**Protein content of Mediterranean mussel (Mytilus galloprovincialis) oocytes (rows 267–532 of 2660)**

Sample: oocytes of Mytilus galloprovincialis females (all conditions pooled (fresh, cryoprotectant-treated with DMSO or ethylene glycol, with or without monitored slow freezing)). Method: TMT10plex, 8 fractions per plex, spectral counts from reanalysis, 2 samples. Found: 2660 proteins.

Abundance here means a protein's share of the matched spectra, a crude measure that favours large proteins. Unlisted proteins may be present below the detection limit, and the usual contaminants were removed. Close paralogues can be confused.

rank	symbol	protein	amount (%)	seen_in
267	MGAL_10B043331	Aldehyde dehydrogenase family 9 member A1	0.071	2/2
268	MGAL_10B040864	Nucleoside diphosphate kinase	0.071	2/2
269	MGAL_10B060990	leucine--tRNA ligase	0.071	2/2
270	MGAL_10B049419	acetyl-CoA C-acyltransferase	0.071	2/2
271	MGAL_10B014486	Cofilin	0.071	2/2
272	MGAL_10B076692	methylmalonyl-CoA mutase	0.071	2/2
273	H2B	Histone H2B	0.07	2/2
274	G5D8W4	Cytochrome c oxidase subunit 4	0.07	2/2
275	MGAL_10B009147	Small subunit ribosomal protein S10e	0.07	2/2
276	MGAL_10B027075	Dynamin-like GTPase OPA1, mitochondrial	0.07	2/2
277	MGAL_10B017145	alpha-L-fucosidase	0.07	2/2
278	MGAL_10B021717	Uncharacterized protein	0.069	2/2
279	MGAL_10B089532	Large ribosomal subunit protein eL6	0.069	2/2
280	MGAL_10B023626	Cathepsin D	0.069	2/2
281	MGAL_10B009849	Perilipin-2	0.069	2/2
282	MGAL_10B054150	Small ribosomal subunit protein eS17	0.069	2/2
283	MGAL_10B025419	CD109 antigen	0.069	2/2
284	MGAL_10B087432	Multifunctional fusion protein	0.069	2/2
285	MGAL_10B005528	Large ribosomal subunit protein uL6	0.069	2/2
286	MGAL_10B079550	Large ribosomal subunit protein eL30	0.069	2/2
287	MGAL_10B033391	Ig-like domain-containing protein	0.068	2/2
288	MGAL_10B000800	ATP-binding cassette, subfamily B (MDR/TAP), member 1	0.068	2/2
289	MGAL_10B044516	Small ribosomal subunit protein eS19	0.068	2/2
290	MGAL_10B000236	acetyl-CoA C-acetyltransferase	0.068	2/2
291	MGAL_10B080581	Dehydrogenase/reductase SDR family member 1	0.068	2/2
292	MGAL_10B048638	long-chain-fatty-acid--CoA ligase	0.067	2/2
293	MGAL_10B032800	Acetyl-CoA hydrolase	0.067	2/2
294	MGAL_10B003007	3-hydroxyisobutyryl-CoA hydrolase, mitochondrial	0.067	2/2
295	MGAL_10B082079	Ubiquinol-cytochrome c reductase iron-sulfur subunit	0.067	2/2
296	MGAL_10B017470	Citrate transport protein	0.067	2/2
297	MGAL_10B004040	Peroxiredoxin 6, 1-Cys peroxiredoxin	0.067	2/2
298	MGAL_10B019254	Ras-related protein Rab-6A	0.066	2/2
299	MGAL_10B005736	Patched 1	0.066	2/2
300	MGAL_10B055056	Mitochondrial proton/calcium exchanger protein	0.066	2/2
301	U3GM45	3-hydroxyacyl-CoA dehydrogenase type-2	0.066	2/2
302	MGAL_10B077546	alpha-L-fucosidase	0.065	2/2
303	MGAL_10B072032	Calnexin	0.065	2/2
304	MGAL_10B007630	Anoctamin	0.065	2/2
305	MGAL_10B051070	Proteasome subunit alpha type	0.065	2/2
306	MGAL_10B066586	Alpha-aminoadipic semialdehyde synthase	0.065	2/2
307	MGAL_10B005387	Acyl-CoA dehydrogenase family member 9	0.065	2/2
308	MGAL_10B089886	40S ribosomal protein S12	0.065	2/2
309	MGAL_10B089654	Elongation factor 1-beta	0.064	2/2
310	MGAL_10B039639	Ras-related protein Rab-11A	0.064	2/2
311	MGAL_10B028680	Alkylglycerone-phosphate synthase	0.064	2/2
312	MGAL_10B041021	Profilin	0.064	2/2
313	MGAL_10B090183	Na(+)/H(+) exchange regulatory cofactor NHE-RF1	0.064	2/2
314	MGAL_10B018928	Spectrin beta	0.064	2/2
315	MGAL_10B075948	Propionyl-CoA carboxylase beta chain, mitochondrial	0.064	2/2
316	MGAL_10B008084	Lysosome-associated membrane glycoprotein 5	0.064	2/2
317	MGAL_10B019007	Cathepsin F	0.064	2/2
318	MGAL_10B063379	RNA helicase	0.064	2/2
319	MGAL_10B093938	RuvB-like helicase	0.064	2/2
320	MGAL_10B034685	Inositol 1,4,5-trisphosphate receptor	0.063	2/2
321	MGAL_10B078642	Heme-binding protein 2	0.063	2/2
322	MGAL_10B064751	Pre-mRNA-processing-splicing factor 8	0.063	2/2
323	MGAL_10B062732	Neutral ceramidase	0.062	2/2
324	MGAL_10B073814	U5 small nuclear ribonucleoprotein 200 kDa helicase	0.062	2/2
325	MGAL_10B011528	EF-hand domain-containing protein	0.062	2/2
326	MGAL_10B064041	Phosphoribosylaminoimidazole carboxylase / phosphoribosylaminoimidazole-succinocarboxamide synthase	0.062	2/2
327	MGAL_10B007178	Transmembrane protein 214	0.062	2/2
328	MGAL_10B021873	Protein transport protein SEC61 subunit alpha	0.062	2/2
329	MGAL_10B056809	Formyltetrahydrofolate dehydrogenase	0.061	2/2
330	MGAL_10B074677	Thioredoxin peroxidase	0.061	2/2
331	MGAL_10B076755	Myosin VII	0.061	2/2
332	MGAL_10B081062	Cytochrome c oxidase subunit 5b	0.061	2/2
333	MGAL_10B001456	Heat shock 70kDa protein 4	0.061	2/2
334	MGAL_10B054022	Dihydrolipoyllysine-residue succinyltransferase component of 2-oxoglutarate dehydrogenase complex, mitochondrial	0.061	2/2
335	MGAL_10B073929	Sulfite oxidase	0.061	2/2
336	MGAL_10B035197	G8 domain-containing protein	0.061	2/2
337	MGAL_10B066742	Electron transfer flavoprotein-ubiquinone oxidoreductase	0.061	2/2
338	MGAL_10B060904	Uncharacterized protein	0.061	2/2
339	MGAL_10B082027	Mannosyl-oligosaccharide glucosidase	0.06	2/2
340	MGAL_10B073175	Solute carrier family 26, member 5	0.06	2/2
341	MGAL_10B061442	DNA damage-binding protein 1	0.06	2/2
342	MGAL_10B029202	Solute carrier family 25 (Mitochondrial carnitine/acylcarnitine transporter), member 20/29	0.06	2/2
343	MGAL_10B048611	Endoplasmic reticulum transmembrane protein	0.06	2/2
344	MGAL_10B048999	Cullin-associated NEDD8-dissociated protein 1	0.06	2/2
345	MGAL_10B052664	Carnitine O-acetyltransferase	0.06	2/2
346	MGAL_10B019726	Regulator of microtubule dynamics protein 1	0.06	2/2
347	MGAL_10B010590	Trypsin	0.06	2/2
348	MGAL_10B040903	Adenylyl cyclase-associated protein	0.06	2/2
349	MGAL_10B018328	Eukaryotic translation initiation factor 3 subunit E	0.059	2/2
350	MGAL_10B030651	Lamin B	0.059	2/2
351	MGAL_10B033035	Ig-like domain-containing protein	0.059	2/2
352	MGAL_10B034982	Protein disulfide isomerase family A, member 5	0.059	2/2
353	MGAL_10B060610	SHSP domain-containing protein	0.059	2/2
354	MGAL_10B085375	3-hydroxyisobutyrate dehydrogenase	0.059	2/2
355	MGAL_10B071448	Large ribosomal subunit protein uL13	0.059	2/2
356	MGAL_10B076407	Proprotein convertase subtilisin/kexin type 5	0.059	2/2
357	MGAL_10B029615	NADH dehydrogenase [ubiquinone] 1 alpha subcomplex subunit 9, mitochondrial	0.059	2/2
358	MGAL_10B063889	aldehyde dehydrogenase (NAD(+))	0.058	2/2
359	MGAL_10B046992	CD80-like immunoglobulin C2-set domain-containing protein	0.058	2/2
360	MGAL_10B015520	Sortilin-related receptor	0.058	2/2
361	MGAL_10B087080	Acetyltransferase component of pyruvate dehydrogenase complex	0.058	2/2
362	MGAL_10B042482	VWFD domain-containing protein	0.058	1/2
363	MGAL_10B024559	thioredoxin-dependent peroxiredoxin	0.058	2/2
364	MGAL_10B056390	Acetyl-CoA acyltransferase 1	0.058	2/2
365	MGAL_10B078182	Uncharacterized protein	0.058	2/2
366	MGAL_10B079460	Methyltransferase FkbM domain-containing protein	0.058	2/2
367	MGAL_10B071548	Protein SCO1/2	0.057	2/2
368	MGAL_10B017427	RNA helicase	0.057	2/2
369	MGAL_10B037925	2-oxoisovalerate dehydrogenase subunit alpha	0.057	2/2
370	MGAL_10B020397	HMG box domain-containing protein	0.057	2/2
371	MGAL_10B056765	Bifunctional purine biosynthesis protein ATIC	0.057	2/2
372	MGAL_10B072540	Ras-related protein Rab-1A	0.057	2/2
373	MGAL_10B045791	Prostaglandin E synthase 2	0.057	2/2
374	MGAL_10B015372	Dihydrolipoamide acetyltransferase component of pyruvate dehydrogenase complex	0.057	2/2
375	MGAL_10B059971	2-hydroxyacyl-CoA lyase 2	0.057	2/2
376	KMO	Kynurenine 3-monooxygenase	0.057	2/2
377	MGAL_10B079922	Guanine nucleotide-binding protein subunit alpha	0.057	2/2
378	MGAL_10B049600	Tetraspanin-18	0.057	2/2
379	MGAL_10B086507	Rieske domain-containing protein	0.057	2/2
380	MGAL_10B031759	Elongation factor 1-delta	0.057	2/2
381	MGAL_10B025301	glutamate--tRNA ligase	0.056	2/2
382	TCTP	Translationally-controlled tumor protein homolog	0.056	2/2
383	MGAL_10B082626	Palmitoyl-protein thioesterase 1	0.056	2/2
384	MGAL_10B075943	Ig-like domain-containing protein	0.056	2/2
385	MGAL_10B003575	endopeptidase La	0.056	2/2
386	MGAL_10B085410	Uncharacterized protein	0.056	2/2
387	MGAL_10B017210	Spastic paraplegia 7	0.056	2/2
388	MGAL_10B078949	Sulfhydryl light chain	0.056	2/2
389	MGAL_10B004716	SAP domain-containing protein	0.056	2/2
390	MGAL_10B036504	OCIA domain-containing protein	0.056	2/2
391	MGAL_10B021000	Proteasome subunit alpha type	0.056	2/2
392	MGAL_10B092373A	ATP synthase-coupling factor 6, mitochondrial	0.056	2/2
393	MGAL_10B037349	Enoyl reductase (ER) domain-containing protein	0.055	2/2
394	MGAL_10B016271	Solute carrier family 25 (Mitochondrial phosphate transporter), member 23/24/25/41	0.055	2/2
395	MGAL_10B088510	Peroxiredoxin-5	0.055	2/2
396	MGAL_10B083876	Carboxypeptidase D	0.055	2/2
397	MGAL_10B008945	Eukaryotic translation initiation factor 3 subunit B	0.055	2/2
398	MGAL_10B034073	Structural maintenance of chromosomes protein	0.055	2/2
399	MGAL_10B041348	Large subunit ribosomal protein L11e	0.055	2/2
400	A0A8B6BFJ2	GST N-terminal domain-containing protein	0.055	2/2
401	MGAL_10B057412	Sushi domain-containing protein	0.055	2/2
402	MGAL_10B070807	Translation initiation factor 5A	0.055	2/2
403	MGAL_10B066562	Receptor ligand binding region domain-containing protein	0.055	2/2
404	MGAL_10B083196	Large ribosomal subunit protein bL12m	0.055	2/2
405	MGAL_10B083913	Vesicle-associated membrane protein-associated protein A	0.054	2/2
406	MGAL_10B085388	Guanine nucleotide-binding protein G(I)/G(S)/G(T) subunit beta-1	0.054	2/2
407	MGAL_10B033177	Large ribosomal subunit protein uL30	0.054	2/2
408	MGAL_10B004106	26S proteasome regulatory subunit 6B	0.054	2/2
409	MGAL_10B090595	alpha-L-fucosidase	0.054	2/2
410	MGAL_10B047992	DNA replication licensing factor MCM5	0.054	2/2
411	MGAL_10B020123	ATP synthase F(0) complex subunit e, mitochondrial	0.054	2/2
412	MGAL_10B074405	U3 small nucleolar RNA-associated protein 19	0.054	2/2
413	MGAL_10B056251	26S proteasome non-ATPase regulatory subunit 8	0.054	2/2
414	p2	Large ribosomal subunit protein P2	0.054	2/2
415	MGAL_10B002755	DnaJ homolog subfamily B member 11	0.054	2/2
416	MGAL_10B062680	Proteasome subunit alpha type	0.054	2/2
417	MGAL_10B001090	Proteasome subunit beta	0.054	2/2
418	MGAL_10B028366	Mitochondrial-processing peptidase subunit beta	0.054	2/2
419	MGAL_10B036436	Tripartite motif-containing protein 2/3	0.054	2/2
420	MGAL_10B085461	Cysteine desulfurase	0.053	2/2
421	MGAL_10B068987	Glycine cleavage system P protein	0.053	2/2
422	MGAL_10B045120	Acyl-CoA dehydrogenase family member 10	0.053	2/2
423	MGAL_10B009541	Large ribosomal subunit protein eL24	0.053	2/2
424	MGAL_10B090288	Pyruvate dehydrogenase E1 component subunit alpha	0.053	2/2
425	MGAL_10B082216	Alpha-mannosidase	0.053	2/2
426	MGAL_10B038345	Uncharacterized protein	0.053	2/2
427	MGAL_10B037322	Terpene utilization protein AtuA	0.053	2/2
428	MGAL_10B006565	Stress-induced-phosphoprotein 1	0.053	2/2
429	MGAL_10B047620	Amine oxidase domain-containing protein	0.053	2/2
430	MGAL_10B047561	26S proteasome regulatory subunit N5	0.053	2/2
431	MGAL_10B034610	Ribonucleoside-diphosphate reductase	0.053	2/2
432	MGAL_10B056198	Protein LSM14	0.053	2/2
433	MGAL_10B004297	116 kDa U5 small nuclear ribonucleoprotein component	0.053	2/2
434	MGAL_10B063525	protein-tyrosine-phosphatase	0.052	2/2
435	MGAL_10B074205	Actinin alpha	0.052	2/2
436	MGAL_10B049307	Malate dehydrogenase	0.052	2/2
437	MGAL_10B060766	Enolase	0.052	2/2
438	MGAL_10B065968	Fatty acid amide hydrolase 2	0.052	2/2
439	MGAL_10B073787	14-3-3 protein epsilon	0.052	2/2
440	MGAL_10B036315	Annexin	0.051	2/2
441	MGAL_10B092239B	Probable glutamine--tRNA ligase	0.051	2/2
442	MGAL_10B000957	RNA helicase	0.051	2/2
443	MGAL_10B029839	DNA endonuclease RBBP8	0.051	2/2
444	MGAL_10B010364	Methyltransferase type 11 domain-containing protein	0.051	2/2
445	MGAL_10B066677	Kynurenine---oxoglutarate transaminase / cysteine-S-conjugate beta-lyase / glutamine	0.051	2/2
446	MGAL_10B091555	Delta-1-pyrroline-5-carboxylate synthase	0.051	2/2
447	AM593_10491	peptidylprolyl isomerase	0.05	2/2
448	MGAL_10B044391	Selenium-binding protein 1	0.05	2/2
449	MGAL_10B022044	Band 7 domain-containing protein	0.05	2/2
450	MGAL_10B093466	Uncharacterized protein	0.05	2/2
451	MGAL_10B024598	H(+)-transporting two-sector ATPase	0.05	2/2
452	MGAL_10B053528	Golgi integral membrane protein 4	0.05	2/2
453	MGAL_10B074369	Mitochondrial import receptor subunit TOM40	0.05	2/2
454	MGAL_10B042601	threonine--tRNA ligase	0.05	2/2
455	MGAL_10B011480	Deoxyuridine 5'-triphosphate nucleotidohydrolase	0.05	2/2
456	MGAL_10B010943	Succinate--CoA ligase	0.05	2/2
457	MGAL_10B003541	Profilin	0.049	2/2
458	MGAL_10B070901	Aldehyde dehydrogenase domain-containing protein	0.049	2/2
459	MGAL_10B052182	Uncharacterized protein	0.049	2/2
460	MGAL_10B056992	Vitellogenin receptor	0.049	2/2
461	MGAL_10B085656	Methenyltetrahydrofolate synthase domain-containing protein	0.049	2/2
462	MGAL_10B066072	Nicalin	0.049	2/2
463	MGAL_10B044432	Alanine--tRNA ligase	0.049	2/2
464	MGAL_10B003642	Endoplasmic reticulum resident protein 44	0.049	2/2
465	MGAL_10B048533	Uncharacterized protein	0.049	2/2
466	MGAL_10B027472	AP-1 complex subunit beta-1	0.049	2/2
467	MGAL_10B087486	60S ribosomal protein L7a	0.049	2/2
468	MGAL_10B048835	NADH dehydrogenase (Ubiquinone) Fe-S protein 8	0.049	2/2
469	MGAL_10B015531	Lysosomal-associated transmembrane protein	0.049	2/2
470	MGAL_10B074001	DNA replication licensing factor MCM4	0.048	2/2
471	MGAL_10B023808	acetyl-CoA carboxylase	0.048	2/2
472	MGAL_10B014635	Lipase domain-containing protein	0.048	2/2
473	MGAL_10B062531	Sulfhydryl light chain	0.048	2/2
474	MGAL_10B067282	alpha-1,2-Mannosidase	0.048	2/2
475	MGAL_10B027626	Enoyl-CoA delta isomerase 1, mitochondrial	0.048	2/2
476	MGAL_10B055141	Delta(3,5)-Delta(2,4)-dienoyl-CoA isomerase, mitochondrial	0.048	2/2
477	MGAL_10B086367	Aminomethyltransferase	0.048	2/2
478	MGAL_10B067623	Nucleoporin NDC1	0.048	2/2
479	MGAL_10B046844	10 kDa heat shock protein, mitochondrial	0.048	2/2
480	MGAL_10B008809	Copine-8	0.048	2/2
481	MGAL_10B089879	Plasminogen activator inhibitor 1 RNA-binding protein	0.048	2/2
482	MGAL_10B042173	Uncharacterized protein	0.048	2/2
483	MGAL_10B058438	NADH dehydrogenase [ubiquinone] 1 alpha subcomplex subunit 7	0.047	2/2
484	MGAL_10B048734	Serine hydroxymethyltransferase	0.047	2/2
485	MGAL_10B050781	Metallo-beta-lactamase domain-containing protein	0.047	2/2
486	MGAL_10B036886	26S proteasome regulatory subunit N2	0.047	2/2
487	MGAL_10B036759	Eukaryotic translation initiation factor 3 subunit D	0.047	2/2
488	MGAL_10B092103	Dynein heavy chain 1, cytosolic	0.047	2/2
489	MGAL_10B042944	Nucleoprotein TPR	0.047	2/2
490	MGAL_10B063123	Ig-like domain-containing protein	0.047	2/2
491	MGAL_10B025990	C-1-tetrahydrofolate synthase, cytoplasmic	0.047	2/2
492	MGAL_10B033489	p24 family protein beta-1	0.047	2/2
493	MGAL_10B019695	Tudor domain-containing protein 1/4/6/7	0.047	2/2
494	MGAL_10B044204	G domain-containing protein	0.047	2/2
495	MGAL_10B063956	Guanine nucleotide-binding protein G(i) subunit alpha	0.047	2/2
496	MGAL_10B001413	alpha-L-fucosidase	0.046	2/2
497	MGAL_10B088253	Cytochrome b-c1 complex subunit 7	0.046	2/2
498	MGAL_10B079211	Uncharacterized protein	0.046	2/2
499	MGAL_10B082430	PID domain-containing protein	0.046	2/2
500	MGAL_10B061238	60S ribosomal protein L18a	0.046	2/2
501	MGAL_10B050541	Purple acid phosphatase	0.046	2/2
502	MGAL_10B065699	Vitelline envelope sperm lysin receptor C-terminal domain-containing protein	0.046	2/2
503	MGAL_10B003180	Small ribosomal subunit protein uS10	0.046	2/2
504	MGAL_10B088499	Granulins domain-containing protein	0.046	2/2
505	MGAL_10B006587	Rab GDP dissociation inhibitor	0.046	2/2
506	MGAL_10B042941	Coatomer subunit delta	0.046	2/2
507	MGAL_10B042192	Eukaryotic translation initiation factor 3 subunit L	0.046	2/2
508	MGAL_10B079776	Laminin, gamma 1	0.046	2/2
509	MGAL_10B001951	Microtubule-associated protein 1	0.045	2/2
510	MGAL_10B053602	dynamin GTPase	0.045	2/2
511	MGAL_10B050469	Pyridine nucleotide-disulfide oxidoreductase domain-containing protein 2	0.045	2/2
512	MGAL_10B012263	Structural maintenance of chromosome 4	0.045	2/2
513	MGAL_10B015751	Signal recognition particle receptor subunit alpha	0.045	2/2
514	MGAL_10B043687	Presequence protease, mitochondrial	0.045	2/2
515	MGAL_10B087144	Xanthine dehydrogenase/oxidase	0.045	2/2
516	MGAL_10B029304	Prenylcysteine oxidase / farnesylcysteine lyase	0.045	2/2
517	MGAL_10B055148	Counting factor associated protein D	0.045	2/2
518	MGAL_10B058888	Guanine nucleotide-binding protein G(s) subunit alpha	0.045	2/2
519	MGAL_10B038593	NADPH2:quinone reductase	0.045	2/2
520	MGAL_10B034854	Thioredoxin 1	0.045	2/2
521	MGAL_10B013006	NADH dehydrogenase [ubiquinone] 1 beta subcomplex subunit 4	0.045	2/2
522	MGAL_10B089767	Sterol carrier protein 2	0.045	2/2
523	MGAL_10B023815	Metabotropic glutamate receptor 2/3	0.045	2/2
524	MGAL_10B075138	Isocitrate dehydrogenase	0.045	2/2
525	MGAL_10B091414	Optic atrophy protein 1	0.045	2/2
526	MGAL_10B093251	Tyr recombinase domain-containing protein	0.045	2/2
527	MGAL_10B015536	Ig-like domain-containing protein	0.044	2/2
528	MGAL_10B063438	Leucyl aminopeptidase	0.044	2/2
529	MGAL_10B032723	Major vault protein	0.044	2/2
530	MGAL_10B059876	DnaJ homolog subfamily C member 3	0.044	2/2
531	MGAL_10B069098	Isovaleryl-CoA dehydrogenase, mitochondrial	0.044	2/2
532	MGAL_10B008643	Uncharacterized protein	0.044	2/2